Title: B4DMM7 cDNA FLJ59722, highly similar to Retinoblastoma-binding protein 5, Homo sapiens

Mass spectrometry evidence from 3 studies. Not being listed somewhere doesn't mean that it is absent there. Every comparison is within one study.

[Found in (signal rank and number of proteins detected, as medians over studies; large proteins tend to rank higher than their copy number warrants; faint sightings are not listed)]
  T2 cells; no. 2200 of 4700 (1 study)
  T24 cells; no. 2600 of 5700 (1 study)
  craniopharyngioma; no. 3100 of 5300 (1 study)